== Proteome of cumulus cells from single in vivo matured bovine cumulus-oocyte complexes [1-427 of 2135] ==

Cumulus cells were stripped from individual cumulus-oocyte complexes collected from oestrous-synchronised, superovulated Brown Swiss heifers. The oocytes had matured inside the follicle and extruded their first polar body, which marks completion of the first meiotic division. Cumulus cells are specialised granulosa cells that surround the oocyte, supply it with metabolites and, during maturation, build an expanded hyaluronan-rich matrix around it.

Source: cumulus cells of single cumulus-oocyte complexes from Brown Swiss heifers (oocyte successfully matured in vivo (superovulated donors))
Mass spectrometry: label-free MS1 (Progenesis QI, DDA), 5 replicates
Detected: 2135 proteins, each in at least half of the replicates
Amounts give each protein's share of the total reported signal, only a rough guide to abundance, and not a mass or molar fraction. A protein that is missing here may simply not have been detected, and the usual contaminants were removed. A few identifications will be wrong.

Histone H4 (P62803): 6.2%; Glyceraldehyde-3-phosphate dehydrogenase (GAPDH/GAPDHS): 3.8%; Vimentin (VIM/DES/PRPH/…): 3.7%; Heat shock protein beta-1 (HSPB1): 3.2%; Histone H2A type 2-C (H2AC20/H2AJ): 2.2%; Actin, cytoplasmic 1 (ACTB/ACTG1): 2.2%; Glutathione S-transferase A1 (GSTA1): 2.1%; Alpha-enolase (ENO1): 1.9%; Histone H3.1 (P68432): 1.7%; Inter-alpha-trypsin inhibitor heavy chain H1 (ITIH1): 1.6%; Endoplasmic reticulum chaperone BiP (HSPA5): 1.6%; Ubiquitin-ribosomal protein eS31 fusion protein (RPS27A/UBA52): 1.2%; Inter-alpha-trypsin inhibitor heavy chain H2 (ITIH2): 1.2%; PDIA6 protein (PDIA6): 0.9%; P4HB protein (P4HB): 0.9%; Histone H2A.Z (H2AZ1/H2AZ2): 0.89%; T-complex protein 1 subunit theta (CCT8): 0.74%; Histone H2B (HIST3H2BB): 0.72%; Serpin H1 (SERPINH1): 0.71%; Endoplasmin (HSP90B1): 0.69%.
Fructose-bisphosphate aldolase (ALDOA): 0.68%; Elongation factor 1-alpha 1 (EEF1A1/EEF1A2): 0.67%; PDIA3 protein (PDIA3): 0.65%; Tumor necrosis factor, alpha-induced protein 6 (tsg-6): 0.58%; Hydroxysteroid (17-beta) dehydrogenase 1 (HSD17B1): 0.55%; Pyruvate kinase (PKM2): 0.55%; Tubulin alpha-1B chain (P81947): 0.53%; CALR protein (CALR): 0.53%; Tubulin beta-5 chain (TUBB5): 0.47%; Malate dehydrogenase, mitochondrial (MDH2): 0.46%; L-lactate dehydrogenase A chain (LDHA/LDHAL6B): 0.43%; Ornithine aminotransferase, mitochondrial (OAT): 0.42%; Heat shock cognate 71 kDa protein (HSPA8): 0.41%; Peptidyl-prolyl cis-trans isomerase B (PPIB): 0.39%; ATP synthase F(1) complex subunit alpha, mitochondrial (ATP5F1A): 0.39%; Triosephosphate isomerase (TPI1): 0.38%; Phosphoglycerate kinase 1 (PGK1): 0.37%; Fibrinogen gamma-B chain (FGG): 0.37%; Histone H2A (HIST3H2A): 0.35%; Lactadherin (MFGE8): 0.34%.
Uncharacterized protein (FBLN1): 0.34%; L-lactate dehydrogenase B chain (LDHB): 0.34%; Uncharacterized protein (CKAP4): 0.32%; Heat shock protein HSP 90-beta (HSP90AB1): 0.32%; Heat shock protein HSP 90-alpha (HSP90AA1): 0.31%; Tubulin alpha chain (LOC100141266): 0.3%; Heterogeneous nuclear ribonucleoproteins A2/B1 (HNRNPA2B1): 0.29%; Macrophage migration inhibitory factor (MIF): 0.29%; Uncharacterized protein (G3N0V0): 0.28%; Receptor for retinol uptake STRA6 (STRA6): 0.28%; 14-3-3 protein zeta/delta (YWHAZ): 0.27%; ATP synthase F(1) complex catalytic subunit beta, mitochondrial (ATP5F1B): 0.27%; Tubulin beta-4B chain (TUBB4B): 0.27%; Canx protein (canx): 0.26%; Protein disulfide-isomerase A4 (PDIA4): 0.24%; Non-selective voltage-gated ion channel VDAC2 (VDAC2): 0.22%; 14-3-3 protein theta (YWHAQ): 0.22%; Peroxiredoxin-1 (PRDX1): 0.22%; Sushi domain-containing protein (LOC515150): 0.22%; Ubiquitin carboxyl-terminal hydrolase isozyme L1 (UCHL1): 0.22%.
Heterogeneous nuclear ribonucleoprotein D (HNRPD): 0.21%; 60 kDa heat shock protein, mitochondrial (HSPD1): 0.21%; Heterogeneous nuclear ribonucleoprotein K (HNRNPK): 0.21%; Fibrinogen alpha chain (FGA): 0.2%; Fibrinogen beta chain (FGB): 0.19%; 14-3-3 protein epsilon (YWHAE): 0.19%; Sodium/potassium-transporting ATPase subunit alpha-1 (ATP1A1/ATP1A2): 0.19%; Stress-70 protein, mitochondrial (HSPA9): 0.18%; 3'-phosphoadenosine 5'-phosphosulfate synthase 2 (PAPSS2): 0.18%; Heterogeneous nuclear ribonucleoprotein U (Scaffold attachment factor A) (HNRNPU): 0.18%; 10 kDa heat shock protein, mitochondrial (HSPE1): 0.18%; Elongation factor 2 (EEF2): 0.17%; Serpin peptidase inhibitor, clade E (Nexin, plasminogen activator inhibitor type 1), member 2 (SERPINE2): 0.17%; Keratin, type II cytoskeletal 8 (KRT8): 0.17%; Malate dehydrogenase, cytoplasmic (MDH1): 0.16%; Gap junction alpha-1 protein (GJA1): 0.16%; Phosphoglycerate mutase 1 (PGAM1/PGAM2): 0.16%; IGL@ protein (IGL@): 0.16%; Peroxiredoxin-4 (PRDX4): 0.15%; Thioredoxin (TXN): 0.15%.
Histone H2A (H2AFX): 0.15%; Uncharacterized protein (RPL22): 0.15%; Aldo-keto reductase family 1 member B1 (AKR1B1): 0.15%; Heterogeneous nuclear ribonucleoprotein A1 (HNRNPA1): 0.15%; Cofilin-1 (CFL1): 0.15%; RPN1 protein (RPN1): 0.14%; Small ribosomal subunit protein eS8 (RPS8): 0.14%; Large ribosomal subunit protein uL11 (RPL12): 0.14%; Poly(rC)-binding protein 1 (PCBP1/PCBP4): 0.14%; Aconitate hydratase, mitochondrial (ACO2): 0.14%; Small ribosomal subunit protein uS13 (RPS18): 0.13%; Glucosidase 2 subunit beta (PRKCSH): 0.13%; Calumenin (CALU): 0.13%; Uncharacterized protein (HYOU1): 0.13%; Small ribosomal subunit protein uS2 (RPSA): 0.12%; ADP/ATP translocase 3 (SLC25A6): 0.12%; Serine/arginine-rich splicing factor 1 (SRSF1): 0.12%; Transitional endoplasmic reticulum ATPase (VCP): 0.12%; Nucleoside diphosphate kinase B (NME2): 0.12%; Uncharacterized protein (ATP1B1): 0.12%.
GTP-binding nuclear protein Ran (RAN): 0.12%; Solute carrier family 25 member 3 (SLC25A3): 0.12%; Adipocyte plasma membrane-associated protein (APMAP): 0.12%; High mobility group protein B1 (HMGB1): 0.12%; Non-selective voltage-gated ion channel VDAC1 (VDAC1): 0.11%; Uncharacterized protein (LOC101906472): 0.11%; Large ribosomal subunit protein uL10 (RPLP0): 0.11%; Small ribosomal subunit protein uS3 (RPS3): 0.11%; Glutathione peroxidase 1 (GPX1): 0.11%; Serine/arginine-rich splicing factor 3 (SRSF3): 0.11%; Large ribosomal subunit protein uL5 (RPL11): 0.11%; Parkinson disease protein 7 homolog (PARK7): 0.11%; 60S ribosomal protein L18 (RPL18): 0.11%; Dolichyl-diphosphooligosaccharide--protein glycosyltransferase subunit 2 (RPN2): 0.11%; Alpha2,3-sialyltransferase (ST3GAL-IV): 0.11%; Dihydropyrimidinase-related protein 2 (DPYSL2): 0.1%; Integrin beta-1 (ITGB1): 0.1%; Large ribosomal subunit protein P2 (RPLP2): 0.1%; Glutathione S-transferase P (GSTP1): 0.097%; Phosphatidylethanolamine-binding protein 1 (PEBP1): 0.097%.
14-3-3 protein gamma (YWHAG): 0.096%; Calponin-3 (CNN3/CNN2): 0.096%; Peptidyl-prolyl cis-trans isomerase (PPIA): 0.096%; Starch-binding domain-containing protein 1 (FAM47E-STBD1): 0.094%; Transketolase (TKT): 0.094%; Nucleophosmin (NPM1): 0.094%; Ig-like domain-containing protein (A6QM09): 0.093%; PLOD2 protein (PLOD2): 0.092%; Peroxiredoxin-2 (PRDX2): 0.092%; Large ribosomal subunit protein uL23 (RPL23A): 0.091%; Large ribosomal subunit protein eL8 (RPL7A): 0.091%; KRT18 protein (KRT18): 0.09%; Annexin A2 (ANXA2): 0.09%; Dolichyl-diphosphooligosaccharide--protein glycosyltransferase 48 kDa subunit (DDOST): 0.09%; Uncharacterized protein (RRBP1): 0.09%; Procollagen-lysine,2-oxoglutarate 5-dioxygenase 1 (PLOD1): 0.089%; Procollagen galactosyltransferase 1 (COLGALT1): 0.088%; Calmodulin (CALM): 0.088%; Uncharacterized protein (SFPQ): 0.088%; Glutathione S-transferase mu 3 (Brain) (GSTM3): 0.087%.
Small ribosomal subunit protein uS5 (RPS2): 0.087%; ATP synthase F(0) complex subunit e, mitochondrial (ATP5ME): 0.087%; Elongation factor 1-gamma (EEF1G): 0.086%; Uncharacterized protein (SF3B1): 0.084%; Basigin (BSG): 0.084%; Keratin, type I cytoskeletal 19 (KRT19): 0.084%; GANAB protein (GANAB): 0.083%; RNA-binding motif protein, X chromosome (RBMX): 0.083%; Uncharacterized protein (TMPO): 0.082%; Poly(RC) binding protein 2 (PCBP2): 0.081%; Large ribosomal subunit protein uL30 (RPL7): 0.081%; Adenylate kinase 2, mitochondrial (AK2): 0.081%; Large ribosomal subunit protein uL2 (RPL8): 0.08%; Uncharacterized protein (ATP2A2): 0.08%; Transmembrane emp24 domain-containing protein 9 (TMED9): 0.079%; Uncharacterized protein (CSPG4): 0.079%; Y-box-binding protein 1 (YBX1): 0.079%; Small ribosomal subunit protein eS6 (RPS6): 0.079%; Tropomyosin alpha-1 chain (TPM1): 0.079%; Prohibitin 1 (PHB1): 0.078%.
TMED7 protein (TMED7): 0.078%; Small ribosomal subunit protein RACK1 (RACK1): 0.077%; Complement C3 (C3): 0.076%; Uncharacterized protein (HNRNPA3): 0.076%; Small ribosomal subunit protein eS1 (RPS3A): 0.076%; Annexin A4 (ANXA4): 0.074%; Glutamate-cysteine ligase catalytic subunit (GCLC): 0.074%; Aldo-keto reductase family 1 member A1 (AKR1A1): 0.073%; Mesencephalic astrocyte-derived neurotrophic factor (MANF): 0.072%; Cytochrome c (CYCS): 0.072%; Profilin-1 (PFN1): 0.072%; Cytochrome c oxidase subunit 4 isoform 1, mitochondrial (COX4I1): 0.072%; Prohibitin-2 (PHB2): 0.071%; Serine hydroxymethyltransferase, mitochondrial (SHMT2): 0.07%; Small ribosomal subunit protein uS4 (RPS9): 0.07%; LMNB1 protein (LMNB1): 0.07%; Large ribosomal subunit protein uL18 (RPL5): 0.07%; Transthyretin (TTR): 0.069%; Uncharacterized protein (HNRNPH1): 0.069%; Heat shock 70kD protein binding protein (ST13): 0.069%.
Uncharacterized protein (P4HA2): 0.069%; 14-3-3 protein beta/alpha (YWHAB): 0.069%; Inter-alpha-trypsin inhibitor heavy chain H3 (ITIH3): 0.069%; Cytochrome b-c1 complex subunit 2, mitochondrial (UQCRC2): 0.069%; Large ribosomal subunit protein uL22 (F1MQJ8): 0.068%; Transmembrane protein 120A (TMEM120A): 0.068%; 6-phosphogluconate dehydrogenase, decarboxylating (PGD): 0.068%; Ig-like domain-containing protein (G5E604): 0.068%; Eukaryotic translation elongation factor 1 delta transcript variant 2 (eef1d): 0.068%; BLVRA protein (BLVRA): 0.068%; Glucose-6-phosphate isomerase (GPI): 0.067%; B-cell receptor-associated protein 31 (BCAP31): 0.066%; Heme-binding protein 1 (HEBP1): 0.066%; Myristoylated alanine-rich C-kinase substrate (MARCKS): 0.065%; Clathrin heavy chain 1 (CLTC): 0.065%; Adenosylhomocysteinase (AHCY): 0.065%; Heat shock 70 kDa protein 1B (HSPA1B/HSPA1A): 0.065%; Sec61 beta subunit (SEC61B): 0.065%; Uncharacterized protein (FLNA): 0.064%; Small ribosomal subunit protein eS27-like (RPS27L): 0.064%.
Serine/arginine-rich splicing factor 2 (SRSF2): 0.064%; Large ribosomal subunit protein eL24 (RPL24): 0.064%; Small ribosomal subunit protein uS15 (RPS13): 0.064%; Large ribosomal subunit protein uL15 (RPL27A): 0.063%; Uncharacterized protein (NCL): 0.063%; ADP/ATP translocase 1 (SLC25A4): 0.063%; Translocon-associated protein subunit alpha (SSR1): 0.063%; Cytochrome b5 (CYB5A): 0.063%; ADP-ribosylation factor 4 (ARF4): 0.061%; Serine/arginine-rich splicing factor 7 (SRSF7): 0.061%; Low density lipoprotein receptor-related protein associated protein 1 (LRPAP1): 0.061%; NADPH--cytochrome P450 reductase (POR): 0.061%; ATP-dependent RNA helicase A (DHX9): 0.061%; Elongation factor Tu, mitochondrial (TUFM): 0.061%; Cellular retinoic acid-binding protein 2 (CRABP2): 0.061%; Acyl-CoA-binding protein (DBI): 0.06%; Ribosomal protein (G3X7N2): 0.06%; Citrate synthase, mitochondrial (CS): 0.06%; Heterogeneous nuclear ribonucleoprotein C (C1/C2) (HNRPC): 0.06%; ATP-dependent 6-phosphofructokinase, liver type (PFKL): 0.06%.
Fructose-bisphosphate aldolase (ALDOC): 0.059%; Large ribosomal subunit protein uL3 (RPL3/RPL3L): 0.059%; ATP synthase peripheral stalk subunit b, mitochondrial (ATP5PB): 0.059%; Junction plakoglobin (JUP): 0.059%; 60S ribosomal protein L14 (RPL14): 0.059%; Large ribosomal subunit protein uL14 (RPL23): 0.058%; Aldehyde dehydrogenase 18 family, member A1 (ALDH18A1): 0.058%; Large ribosomal subunit protein eL13 (RPL13): 0.058%; Uncharacterized protein (VTN): 0.058%; Small ribosomal subunit protein eS19 (RPS19): 0.058%; 26S proteasome non-ATPase regulatory subunit 4 (PSMD4): 0.058%; Uncharacterized protein (HNRNPM): 0.058%; Large ribosomal subunit protein eL31 (RPL31): 0.057%; Peroxiredoxin-6 (PRDX6): 0.057%; Isocitrate dehydrogenase [NADP] cytoplasmic (IDH1): 0.057%; ATP synthase F(1) complex subunit gamma, mitochondrial (ATP5F1C): 0.057%; Uncharacterized protein (GLG1): 0.057%; Annexin A6 (ANXA6): 0.056%; High mobility group protein B2 (HMGB2): 0.055%; Histone H1.1 (H1-1): 0.055%.
Large ribosomal subunit protein eL15 (RPL15): 0.054%; Ubiquitin-conjugating enzyme E2 N (UBE2N): 0.054%; DHCR24 protein (DHCR24): 0.054%; Protein-glutamine gamma-glutamyltransferase 2 (TGM2): 0.054%; CBX3 protein (CBX3): 0.054%; Small ubiquitin-related modifier 2 (SUMO2/SUMO3): 0.054%; Large ribosomal subunit protein eL19 (RPL19): 0.054%; Isocitrate dehydrogenase (IDH3A): 0.053%; Acetyl-CoA acetyltransferase, mitochondrial (ACAT1): 0.053%; Uncharacterized protein (SAFB): 0.053%; Reticulon (RTN4): 0.053%; Endoplasmic reticulum resident protein 44 (ERP44): 0.053%; Cathepsin D (CTSD): 0.053%; Reticulocalbin-3 (RCN3): 0.053%; Farnesyl pyrophosphate synthase (FDPS): 0.053%; Electron transfer flavoprotein subunit alpha, mitochondrial (ETFA): 0.052%; NADPH:adrenodoxin oxidoreductase, mitochondrial (FDXR): 0.052%; Small ribosomal subunit protein uS17 (RPS11): 0.052%; Uncharacterized protein (VCL): 0.052%; Nascent polypeptide-associated complex subunit alpha (NACA): 0.052%.
Small ribosomal subunit protein uS10 (RPS20): 0.051%; Uncharacterized protein (LOC101907314): 0.051%; 40S ribosomal protein S10 (RPS10): 0.051%; Proteasome subunit alpha type-7 (PSMA7): 0.05%; 14-3-3 protein eta (YWHAH): 0.05%; 60S ribosomal protein L6 (G3N2R1): 0.05%; Aspartyl/asparaginyl beta-hydroxylase (ASPH): 0.05%; Large ribosomal subunit protein eL27 (RPL27): 0.049%; Superoxide dismutase [Cu-Zn] (SOD1): 0.049%; ATP synthase peripheral stalk subunit OSCP, mitochondrial (ATP5PO): 0.048%; Uncharacterized protein (CMBL): 0.048%; C4b-binding protein alpha chain (C4BPA): 0.048%; Endoplasmic reticulum resident protein 29 (ERP29): 0.048%; RNA-binding protein FUS (FUS): 0.047%; Uncharacterized protein (MATR3): 0.047%; LMAN1 protein (LMAN1): 0.047%; Polypyrimidine tract-binding protein 1 (PTBP1): 0.047%; Eukaryotic initiation factor 4A-III (EIF4A3): 0.047%; Succinate--CoA ligase [ADP/GDP-forming] subunit alpha, mitochondrial (SUCLG1): 0.046%; Complement component 1 Q subcomponent-binding protein, mitochondrial (C1QBP): 0.046%.
Eukaryotic translation initiation factor 4 gamma 2 (EIF4G2): 0.046%; Transformer-2 protein homolog beta (TRA2B): 0.046%; Vesicle-trafficking protein SEC22b (LOC614775): 0.046%; Uncharacterized protein (PLOD3): 0.046%; ADP-ribosylhydrolase ARH3 (ADPRS): 0.045%; Large ribosomal subunit protein uL16 (RPL10): 0.045%; Aspartate aminotransferase, mitochondrial (GOT2): 0.045%; Rho GDP-dissociation inhibitor 1 (ARHGDIA): 0.045%; GLRX5 protein (GLRX5): 0.045%; P4HA1 protein (P4HA1): 0.045%; Vesicle-associated membrane protein-associated protein B (VAPB): 0.045%; Uncharacterized protein (DSP): 0.044%; Cytochrome b-c1 complex subunit 1, mitochondrial (UQCRC1): 0.044%; Uncharacterized protein (HNRNPL): 0.044%; Rab GDP dissociation inhibitor alpha (GDI1): 0.044%; Stress-induced-phosphoprotein 1 (STIP1): 0.044%; T-complex protein 1 subunit delta (CCT4): 0.044%; Small nuclear ribonucleoprotein Sm D2 (SNRPD2): 0.043%; Small ribosomal subunit protein eS25 (RPS25): 0.043%; 60S ribosomal protein L18a (Q862R3): 0.043%.
Integrin alpha-2 (ITGA2): 0.043%; DDX17 protein (DDX17): 0.043%; Small ribosomal subunit protein eS4 (RPS4): 0.043%; Hepatocyte growth factor-regulated tyrosine kinase substrate (HGS): 0.042%; Embryo-specific fibronectin 1 transcript variant (FN1): 0.042%; NADH-cytochrome b5 reductase 3 (CYB5R3): 0.042%; Proteasome subunit alpha type-5 (PSMA5): 0.042%; Transmembrane emp24 domain-containing protein 10 (TMED10): 0.042%; Histone H2A (H2AFY): 0.042%; Ubiquitin-like modifier-activating enzyme 1 (UBA1): 0.042%; MLEC protein (MLEC): 0.042%; Histone H2B (LOC101906927): 0.042%; Staphylococcal nuclease domain-containing protein 1 (SND1): 0.041%; Protein AMBP (AMBP): 0.041%; Eukaryotic initiation factor 4A-II (EIF4A2): 0.041%; Eukaryotic initiation factor 4A-I (EIF4A1): 0.041%; HADHA protein (HADHA): 0.041%; DNA repair nuclease/redox regulator APEX1 (APEX1): 0.041%; TMED4 protein (TMED4): 0.041%; Small ribosomal subunit protein uS9 (RPS16): 0.041%.
Versican core protein (VCAN): 0.04%; Uncharacterized protein (LMNB2): 0.04%; ATP synthase peripheral stalk subunit d, mitochondrial (ATP5PD): 0.04%; LMAN2 protein (LMAN2): 0.04%; Protein kinase, cAMP-dependent, regulatory, type II, beta (PRKAR2B): 0.04%; Uncharacterized protein (MOGS): 0.04%; Small ribosomal subunit protein eS26 (RPS26): 0.04%; Large ribosomal subunit protein eL28 (RPL28): 0.04%; Uncharacterized protein (NONO): 0.04%; Electron transfer flavoprotein subunit beta (ETFB): 0.04%; 6-phosphogluconolactonase (PGLS): 0.04%; Far upstream element (FUSE) binding protein 1 (FUBP1): 0.039%; Pyruvate carboxylase, mitochondrial (PC): 0.039%; Uncharacterized protein (LMNA): 0.039%; SET nuclear oncogene (SET): 0.039%; Uncharacterized protein (DDX5): 0.039%; Galectin-1 (LGALS1): 0.039%; Uncharacterized protein (ANK3): 0.039%; Uncharacterized protein (IMMT): 0.038%; Cytochrome c1, heme protein, mitochondrial (CYC1): 0.038%.
Serotransferrin (TF): 0.038%; Ribosomal protein S14 (RPS14): 0.038%; Metadherin (MTDH): 0.038%; Spliceosome RNA helicase DDX39B (DDX39B): 0.038%; Coatomer subunit alpha (COPA): 0.038%; Polyadenylate-binding protein 1 (PABPC1): 0.038%; THO complex subunit 4 (ALYREF): 0.037%; Hexokinase-1 (HK1): 0.037%; Dihydrolipoyllysine-residue succinyltransferase component of 2-oxoglutarate dehydrogenase complex, mitochondrial (DLST): 0.037%; Delta-aminolevulinic acid dehydratase (ALAD): 0.037%; Serine/arginine-rich-splicing factor 6 (SRSF6): 0.037%; Protein FAM162A (FAM162A): 0.037%; PGRMC2 protein (PGRMC2): 0.037%; Small ribosomal subunit protein uS7 (RPS5): 0.037%; Large ribosomal subunit protein uL4 (RPL4): 0.037%; Succinate dehydrogenase complex, subunit A, flavoprotein (SDHA): 0.037%; Uncharacterized protein (HSPG2): 0.037%; Ezrin (EZR): 0.036%; Lysozyme C, milk isozyme (Q6B411): 0.036%; Collagen alpha-1(I) chain (COL1A1): 0.036%.
T-complex protein 1 subunit gamma (CCT3): 0.036%; Dystroglycan (DAG1): 0.036%; Cell division control protein 42 homolog (CDC42): 0.036%; Proteasome subunit beta type-6 (PSMB6): 0.036%; T-complex protein 1 subunit beta (CCT2): 0.036%; Cation-dependent mannose-6-phosphate receptor (M6PR): 0.036%; Dolichyl-diphosphooligosaccharide--protein glycosyltransferase subunit DAD1 (DAD1): 0.036%; Transgelin-2 (TAGLN2/TAGLN3): 0.036%; Apolipoprotein A-I (APOA1): 0.036%; Endopin 2B (Q5J801): 0.036%; Ribonuclease/angiogenin inhibitor 1 (RNH1): 0.035%; Lanosterol synthase (LSS): 0.035%; Uncharacterized protein (S100A11): 0.035%; Prothrombin (F2): 0.035%; Peptidyl-prolyl cis-trans isomerase FKBP9 (FKBP9): 0.035%; Large ribosomal subunit protein uL29 (RPL35): 0.035%; Eukaryotic translation initiation factor 5A-1 (EIF5A): 0.035%; Eukaryotic translation initiation factor 1A, X-linked (EIF1AX): 0.035%; Uncharacterized protein (SERPINA3): 0.035%; Uncharacterized protein (TMEM165): 0.035%.
Coatomer subunit gamma-1 (COPG1/COPG2): 0.034%; Thioredoxin-related transmembrane protein 1 (TMX1): 0.034%; Proliferation-associated 2G4, 38kDa (PA2G4): 0.034%; Short/branched chain specific acyl-CoA dehydrogenase, mitochondrial (ACADSB): 0.034%; Elongation factor 1-beta (EEF1B): 0.034%; UDP-Gal:betaGlcNAc beta 1,4-galactosyltransferase, polypeptide 4 (B4GALT4): 0.034%; Prostaglandin reductase 1 (PTGR1): 0.034%; Proteasome subunit alpha type-3 (PSMA3): 0.034%; SCARB2 protein (SCARB2): 0.034%; Protein transport protein Sec61 subunit alpha isoform 1 (SEC61A1): 0.034%; Membrane-associated progesterone receptor component 1 (PGRMC1): 0.034%; DDX31 protein (DDX31): 0.033%; Flavin reductase (NADPH) (BLVRB): 0.033%; Erlin-2 (ERLIN2): 0.033%; Uncharacterized protein (RPL34): 0.033%; RNA-binding protein 14 (RBM14): 0.033%; Small ribosomal subunit protein eS17 (RPS17): 0.033%; Annexin (ANXA5): 0.033%; Annexin A1 (ANXA1): 0.033%; Profilin-2 (PFN2): 0.033%.
Small ribosomal subunit protein eS12 (RPS12): 0.033%; RCN1 protein (RCN1): 0.032%; Galectin-3-binding protein (LGALS3BP): 0.032%; Myosin light polypeptide 6 (MYL6): 0.032%; Leucine-rich repeat-containing protein 59 (LRRC59): 0.032%; Vesicle-associated membrane protein-associated protein A (VAPA): 0.032%; Uncharacterized protein (SNRPD3): 0.032%; Alpha-actinin-4 (ACTN4/ACTN1/ACTN2/…): 0.032%; Alpha-2-HS-glycoprotein (AHSG): 0.032%; Non-selective voltage-gated ion channel VDAC3 (VDAC3): 0.032%; Large ribosomal subunit protein eL38 (RPL38): 0.032%; Guanine nucleotide-binding protein G(I)/G(S)/G(T) subunit beta-2 (GNB2): 0.032%; Large ribosomal subunit protein uL13 (RPL13A): 0.031%; Uncharacterized protein (CCT5): 0.031%; Bifunctional purine biosynthesis protein ATIC (ATIC): 0.031%; Cholesterol side-chain cleavage enzyme, mitochondrial (CYP11A1): 0.031%; D-3-phosphoglycerate dehydrogenase (PHGDH): 0.031%; Ras-related protein Rab-11B (RAB11B/RAB11A): 0.031%; Prostaglandin E synthase 3 (PTGES3): 0.031%; Proteasome subunit alpha type-1 (PSMA1): 0.031%.
Uncharacterized protein (SRPRB): 0.031%; ERO1-like protein alpha (ERO1A): 0.031%; Proteasome subunit beta type-1 (PSMB1): 0.031%; NAD(P) transhydrogenase, mitochondrial (NNT): 0.031%; ADP-ribosylation factor 1 (ARF1/ARF3): 0.03%; 3,2-trans-enoyl-CoA isomerase, mitochondrial (ECI1): 0.03%; 3-hydroxyacyl-CoA dehydrogenase type-2 (HSD17B10): 0.03%.

Inter-alpha-trypsin inhibitor heavy chains ITIH1 and ITIH2 and TSG-6 rank high, as expected for an expanded cumulus. In that matrix, TSG-6 transfers heavy chains that come from blood and follicular fluid onto hyaluronan. Fibrinogen points to some carryover of blood or follicular fluid, and the abundant HSD17B1 reflects the steroidogenic granulosa lineage of these cells. The five replicates are single complexes from at most three donor heifers, so they are not independent animals.